Title: Drosophila melanogaster 4E-T (Eukaryotic translation initiation factor 4E transporter) [Q8IH18]

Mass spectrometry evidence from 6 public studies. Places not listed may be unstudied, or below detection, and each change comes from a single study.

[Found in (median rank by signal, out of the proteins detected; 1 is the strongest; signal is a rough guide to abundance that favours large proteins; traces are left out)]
midgut — #1400 of 2400 (1 study)
head — #2400 of 5300 (3 studies, 2200 to 3100)
prepupa — #3100 of 6900 (1 study)
larva — #3300 of 5000 (1 study)

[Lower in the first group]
P. entomophila infection (16 h) vs uninfected — dissected guts of adult female Drosophila melanogaster — 1.7x (n=5)
0 h RPF vs -4 h RPF — midguts of w1118 Drosophila melanogaster animals — 1.9x (n=4)